Homo sapiens GPHN (Gephyrin) (entries 1 to 240 of 721)

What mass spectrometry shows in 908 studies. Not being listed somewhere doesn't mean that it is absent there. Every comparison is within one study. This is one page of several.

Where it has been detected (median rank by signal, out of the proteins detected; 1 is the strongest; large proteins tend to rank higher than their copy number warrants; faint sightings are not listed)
* iPSC-derived midbrain progenitor cells: #490 of 6700 (1 study)
* iPSC-derived neural cells: #610 of 8300 (1 study)
* RC-K8 cells: #610 of 7800 (1 study)
* kidney tubules: #530 of 5000 (1 study)
* ocular surface: #310 of 1600 (1 study)
* medulloblastoma tumor: #720 of 8300 (1 study)
* JJN-3 cells: #740 of 8400 (1 study)
* iPSC-derived neuronal cells: #750 of 7600 (1 study)
* Merkel cell carcinoma xenograft tumor (Homo sapiens with Mus musculus): #890 of 11000 (1 study)
* prefrontal cortex: #640 of 5100 (2 studies, 630 to 640)
* CA1 region of hippocampus: #660 of 5300 (1 study)
* NCI-H929 cells: #840 of 8500 (1 study)
* SK-BR-3 cells: #690 of 5600 (3 studies, 670 to 1700)
* medulloblastoma: #830 of 7700 (2 studies, 690 to 970)
* premotor cortex: #580 of 3700 (1 study)
* T2 cells: #660 of 4700 (1 study)
* iPSC-derived dopaminergic neurons: #910 of 8800 (1 study)
* HEK293T cells (Homo sapiens with Human immunodeficiency virus 1): #270 of 800 (1 study)
* stem cell-derived islets: #680 of 4700 (1 study)
* entorhinal cortex: #690 of 4800 (1 study)
* pancreatic neuroendocrine neoplasm: #870 of 7000 (1 study)
* HaCaT cells (Homo sapiens with Human alphaherpesvirus 1): #790 of 5800 (1 study)
* GSC456 glioblastoma stem cells: #930 of 7000 (1 study)
* kidney tubulointerstitium: #920 of 6800 (1 study)
* perirhinal cortex: #800 of 4900 (1 study)
* TEX cells: #940 of 6800 (1 study)
* LM2 cells: #1000 of 7400 (1 study)
* NALM-6 cells: #1100 of 8100 (1 study)
* cortical organoids: #820 of 4900 (4 studies, 680 to 1200)
* cultured breast cell line: #1000 of 6900 (1 study)
* iPSC-derived neurons: #1000 of 6800 (6 studies, 680 to 2900)
* LS180 cells: #1300 of 11000 (1 study)
* cerebral cortex: #940 of 5500 (5 studies, 780 to 1600)
* SW1463 cells: #1200 of 8600 (1 study)
* SNU-C5 cells (Homo sapiens with Escherichia coli): #1200 of 9100 (1 study)
* hippocampus: #840 of 4100 (4 studies, 460 to 1100)
* brain: #910 of 4700 (5 studies, 570 to 2200)
* glomeruli: #580 of 1900 (3 studies, 400 to 970)
* RCC4 cells: #1100 of 6300 (1 study)
* SNU-C5 cells: #1200 of 8000 (1 study)
* iPSC-derived cortical neurons: #1000 of 5500 (2 studies, 440 to 1600)
* SD-1 cells: #1000 of 5700 (1 study)
* sweat: #420 of 920 (2 studies, 410 to 430)
* temporal cortex: #960 of 4800 (2 studies, 740 to 1200)
* THP-1 macrophages (Homo sapiens with Vaccinia virus): #1200 of 7200 (1 study)
* pluripotent stem cell-derived neurons: #910 of 4100 (1 study)
* urothelial cells (Homo sapiens with BK polyomavirus): #1200 of 7500 (1 study)
* colon goblet cells: #1200 of 6800 (1 study)
* substantia nigra: #1000 of 5000 (2 studies, 800 to 1300)
* HEK293T cells (Homo sapiens with Human immunodeficiency virus 2): #420 of 820 (1 study)
* SCC13 cells: #970 of 4400 (1 study)
* MD55A3 cells: #1300 of 7700 (1 study)
* colon organoids: #1100 of 5400 (2 studies, 740 to 1400)
* urothelial cells: #1300 of 7500 (1 study)
* induced neurons: #1100 of 5900 (5 studies, 350 to 1500)
* KG-1a cells: #1200 of 6000 (1 study)
* dentate gyrus: #1100 of 4900 (1 study)
* SCaBER cells: #1100 of 5400 (1 study)
* tumor: #1200 of 6200 (1 study)
* PC-3 cells: #1200 of 5800 (10 studies, middle half 1100 to 1400)
* D283 Med cells: #1600 of 9600 (1 study)
* kidney: #1000 of 3900 (5 studies, 780 to 1500)
* MDA-MB-231-LM2 cells: #1200 of 5600 (1 study)
* giant cell tumor of bone cells: #1400 of 7000 (1 study)
* embryoid bodies: #1400 of 7200 (1 study)
* fibroblasts (Homo sapiens with human cytomegalovirus): #1400 of 6600 (1 study)
* TT cells: #1500 of 8100 (1 study)
* neural stem cells: #1600 of 8400 (2 studies, 1500 to 1600)
* lymphoblastoid cells: #1000 of 3600 (2 studies, 930 to 1100)
* renal proximal tubular epithelial cells: #1500 of 7500 (1 study)
* glomerulus: #740 of 1900 (3 studies, 530 to 2000)
* renal proximal tubular epithelial cells (Homo sapiens with BK polyomavirus): #1500 of 7500 (1 study)
* articular chondrocytes: #1500 of 7200 (1 study)
* EBC-1 cells: #1500 of 7100 (1 study)
* transplanted colon organoids: #1200 of 4700 (1 study)
* SK-N-BE(2) cells (Homo sapiens with Human alphaherpesvirus 3): #1300 of 5600 (1 study)
* HEK293 Flp-In cells: #1600 of 8400 (1 study)
* GP2d cells: #1400 of 6200 (1 study)
* MEL202 R625G-DEG cells: #1600 of 7900 (1 study)
* KBM-7 cells: #1600 of 7500 (1 study)
* motor cortex: #1000 of 3000 (1 study)
* LNCaP AI cells: #1500 of 6700 (1 study)
* NCI-H660 cells: #1800 of 9500 (1 study)
* kidney cortex: #1200 of 4600 (2 studies, 1100 to 1400)
* liver: #1300 of 4800 (18 studies, middle half 1200 to 1600)
* cerebellum: #1100 of 3700 (5 studies, 380 to 2200)
* LS1034 cells: #1600 of 7900 (1 study)
* hepatocytes: #1100 of 3500 (7 studies, 1000 to 1900)
* dorsolateral prefrontal cortex: #1000 of 2800 (1 study)
* osteosarcoma cells: #1600 of 7100 (1 study)
* frontal cortex: #1100 of 3500 (6 studies, 260 to 2100)
* neurons: #1400 of 5800 (1 study)
* PeTa cells: #1200 of 3700 (1 study)
* iPSC-derived neural stem cells (Homo sapiens with Zika virus): #750 of 1500 (1 study)
* neural progenitor cells: #1600 of 6500 (4 studies, 920 to 2000)
* Panc 10.05 cells: #1400 of 5500 (1 study)
* OPM-2 cells: #1800 of 8100 (1 study)
* colorectal cancer organoids: #1600 of 6200 (3 studies, 1500 to 2900)
* LX-2 cells: #1700 of 7300 (2 studies, 1100 to 2300)
* pancreas: #1300 of 4500 (5 studies, 870 to 2600)
* WaGa cells (Homo sapiens with Merkel cell polyomavirus): #1300 of 4200 (1 study)
* olfactory bulb: #1100 of 3000 (2 studies, 810 to 1400)
* epithelial cells: #1100 of 2900 (1 study)
* MKL-1 cells (Homo sapiens with Merkel cell polyomavirus): #1300 of 3900 (1 study)
* 1321N1 cells: #2100 of 11000 (1 study)
* iPSC-derived retinal pigment epithelium: #1800 of 7600 (1 study)
* PSN1 cells: #1900 of 8900 (1 study)
* primary hepatocytes: #1500 of 5400 (2 studies, 1300 to 1700)
* iPSC-derived neural stem cells: #800 of 1500 (1 study)
* stem cell-derived cerebral organoids: #1500 of 5600 (1 study)
* heart left ventricle: #1700 of 6800 (2 studies)
* dermal microvascular endothelial cells: #1700 of 6700 (2 studies)
* intestine: #1100 of 2600 (1 study)
* KM12C cells: #1700 of 6800 (1 study)
* MFM223 and MDA-MB-231 cells: #1700 of 6900 (1 study)
* KG-1 cells: #1600 of 6000 (1 study)
* blastocyst: #1600 of 5800 (1 study)
* U2OS cells: #1500 of 5200 (18 studies, middle half 1200 to 2000)
* DAOY cells: #1600 of 5900 (2 studies, 1200 to 2000)
* SET-2 cells: #1600 of 5900 (1 study)
* EA.hy926 cells: #1900 of 7900 (2 studies, 1100 to 2600)
* iPSC-derived midbrain dopaminergic neurons: #1800 of 6800 (2 studies, 1600 to 1900)
* HaCaT cells: #1600 of 5800 (5 studies, 860 to 3100)
* telencephalic organoids: #1600 of 5900 (1 study)
* ovarian clear cell carcinoma cells: #1700 of 6100 (1 study)
* BLM cells: #1900 of 7700 (1 study)
* cervical squamous cell carcinoma cells: #1700 of 6300 (1 study)
* double-positive cells: #1600 of 5800 (1 study)
* urothelial tumor cells: #1300 of 3700 (1 study)
* HEL92.1.7 cells: #1700 of 5800 (1 study)
* iPSC-derived neural stem cells (Homo sapiens with Dengue virus): #840 of 1500 (1 study)
* U-87 MG cells: #1900 of 7900 (2 studies, 1600 to 2300)
* SW1990 cells: #1800 of 7000 (1 study)
* NCI-H1975 cells: #1600 of 5500 (2 studies, 1500 to 1800)
* NCI-H1568 cells: #1900 of 7200 (1 study)
* bone marrow mesenchymal stem cells: #1900 of 7100 (1 study)
* differentiated neurons: #1300 of 3200 (1 study)
* A549 cells (Homo sapiens with Simian adenovirus Y25 with Severe acute respiratory syndrome coronavirus 2): #1800 of 6400 (1 study)
* midbrain organoids: #1500 of 4400 (2 studies, 760 to 2200)
* lymphoma cell lines: #2100 of 9100 (1 study)
* 22Rv1 cells: #1600 of 5100 (8 studies, middle half 1300 to 2100)
* A549-ACE2 cells (Homo sapiens with Severe acute respiratory syndrome coronavirus 2): #1700 of 5700 (3 studies, 1500 to 3400)
* HAP1 cells: #1900 of 7000 (12 studies, middle half 1900 to 2200)
* enteroids: #1800 of 6300 (1 study)
* exocrine pancreas: #1800 of 5800 (2 studies, 1200 to 2300)
* IGROV1 cells: #1700 of 5200 (1 study)
* HBEC3-KT cells: #1600 of 4600 (1 study)
* OCI-AML5 cells: #1800 of 5900 (1 study)
* HFFF-TERT fibroblasts: #1900 of 6900 (2 studies, 1800 to 2100)
* HEK293T cells: #1700 of 5500 (41 studies, middle half 1500 to 2000)
* neural stem cell spheroids: #1200 of 2600 (1 study)
* meninges: #1200 of 2400 (1 study)
* WM239A cells: #2000 of 7200 (1 study)
* HFFF-TERT fibroblasts (Homo sapiens with Vaccinia virus): #2000 of 6900 (2 studies, 1900 to 2100)
* pancreatic islets: #1600 of 4700 (3 studies, 1500 to 3400)
* HCT116 cells: #1800 of 5700 (29 studies, middle half 1400 to 2200)
* 143B cells: #1600 of 4500 (1 study)
* SaOS-2 cells: #1700 of 5400 (2 studies, 900 to 2600)
* cerebral organoids: #1800 of 6100 (7 studies, 1100 to 2600)
* NB1 cells: #2200 of 8300 (2 studies, 1500 to 2800)
* A549 cells (Homo sapiens with Influenza B virus): #1700 of 5300 (1 study)
* KM12SM cells: #1900 of 6700 (1 study)
* Flp-In T-REx 293 cells: #2200 of 8300 (1 study)
* 92-1 cells: #1300 of 2900 (1 study)
* HEK293 cells: #1900 of 6200 (42 studies, middle half 1600 to 2300)
* kidney organoids: #1500 of 3800 (2 studies, 1000 to 1900)
* SUM159PT cells: #1800 of 5600 (5 studies, 1300 to 3300)
* prostate cancer cells: #2200 of 8400 (2 studies, 1600 to 2800)
* KMS-34 cells: #1600 of 4700 (1 study)
* Flp-In 293 cells: #2100 of 7700 (1 study)
* OV81.2 cells: #2100 of 7200 (1 study)
* ABC-1 cells: #1400 of 3300 (1 study)
* MCF10A cells: #1900 of 6000 (8 studies, middle half 1700 to 2800)
* OMM2.5 cells: #1400 of 3400 (1 study)
* Mast97 cells: #2300 of 8700 (1 study)
* differentiated neural progenitor cells: #1900 of 5900 (1 study)
* A2780 cells: #2100 of 7300 (3 studies, 1300 to 2200)
* MAST109 cells: #2300 of 8700 (1 study)
* parietal cortex: #1500 of 3700 (1 study)
* MCF7 and T47D cells: #2100 of 7400 (1 study)
* SK-MEL-147 cells: #2200 of 8000 (1 study)
* HFFF2 cells (Homo sapiens with Human betaherpesvirus 5): #2000 of 6800 (1 study)
* KM12L4a cells: #1900 of 5600 (1 study)
* cancer cell lines: #2100 of 6900 (2 studies, 1300 to 2800)
* LGG275 astrocytoma cells: #1800 of 5300 (1 study)
* SK-MEL-28 cells: #2600 of 11000 (1 study)
* amygdala: #1000 of 1700 (1 study)
* frontal lobe: #1400 of 3000 (1 study)
* SW480 cells: #2200 of 7400 (6 studies, 1900 to 4000)
* Expi293F cells: #1500 of 3400 (1 study)
* iPSC-derived myoblasts: #1900 of 5700 (1 study)
* SW620 cells: #2100 of 6700 (4 studies, 1700 to 2800)
* KCNR cells: #2400 of 8700 (1 study)
* A549-ACE2 cells: #2000 of 5700 (3 studies, 1600 to 3400)
* SW48 cells: #1500 of 3400 (1 study)
* SIG-M5 cells: #2000 of 5800 (1 study)
* mesenchymal stem cells: #2200 of 6900 (2 studies, 2000 to 2300)
* jejunal enteroids: #2100 of 6700 (1 study)
* HPAC cells: #2000 of 6100 (1 study)
* iPSC-derived astrocytes (Homo sapiens with JC polyomavirus): #2300 of 7600 (1 study)
* tear fluid: #1400 of 3000 (5 studies, 1100 to 1800)
* intestinal epithelial cell monolayers: #2000 of 5500 (1 study)
* JHOC-5 cells: #2200 of 6900 (2 studies, 1800 to 2600)
* Jurkat cells: #2100 of 6500 (15 studies, middle half 1700 to 2300)
* T-REx-293 cells: #2200 of 7100 (2 studies, 1700 to 2800)
* BE(2)-C cells: #2000 of 5400 (2 studies, 1300 to 2600)
* cortical plate: #1400 of 2600 (1 study)
* left ventricle myocardium: #1400 of 2700 (1 study)
* ERα-CALUX cells: #1900 of 4700 (1 study)
* LP-1 cells: #2400 of 8100 (1 study)
* hTERT RPE-1 cells: #2300 of 7100 (3 studies, 1700 to 3200)
* liver spheroids: #2100 of 5900 (1 study)
* HepG2 cells: #2200 of 6700 (17 studies, middle half 2100 to 2700)
* HMy2.C1R cells: #2400 of 7700 (1 study)
* Calu-3 cells (Homo sapiens with Severe acute respiratory syndrome coronavirus 2): #2400 of 7400 (4 studies, 1600 to 3900)
* Panc-1 cells: #2200 of 6600 (5 studies, 1900 to 3200)
* oral squamous cell carcinoma tissue: #1100 of 1700 (1 study)
* skin fibroblasts: #1900 of 4900 (4 studies, 1700 to 3000)
* retinal pigment epithelium: #2300 of 7100 (1 study)
* NBL-S cells: #1700 of 3900 (1 study)
* head and neck squamous cell carcinoma tumor: #2700 of 9200 (1 study)
* A549-hACE2 cells (Homo sapiens with Severe acute respiratory syndrome coronavirus 2): #2300 of 6700 (1 study)
* skeletal muscle: #1800 of 4200 (5 studies, 1500 to 2200)
* K029A cells: #2300 of 6600 (1 study)
* white matter: #1700 of 3600 (3 studies, 750 to 1800)
* MCF-7 cells: #2100 of 5400 (25 studies, middle half 1700 to 2400)
* cortical neurons: #1300 of 2200 (1 study)
* ES-2 cells: #2000 of 4800 (1 study)
* embryonic stem cells: #2500 of 8100 (4 studies, 1400 to 4300)
* 293T cells: #2100 of 5400 (2 studies, 1600 to 2600)
* ME-1 cells: #2200 of 5800 (1 study)
* AsPC-1 cells: #2100 of 5300 (2 studies)
* CFPAC-1 cells: #1400 of 2300 (1 study)
* luminal progenitor cells: #2200 of 5800 (1 study)
* HFFF-TERT fibroblasts (Homo sapiens with human cytomegalovirus): #2200 of 5800 (1 study)
* osteoblasts: #2400 of 7100 (1 study)
* colon cancer cells: #2200 of 6100 (1 study)
* NCI-H23 cells: #2100 of 5400 (2 studies, 1400 to 2900)
* glioblastoma cells: #2400 of 6800 (4 studies, 1900 to 5100)
* LNCaP cells: #2300 of 6300 (5 studies, 1200 to 3100)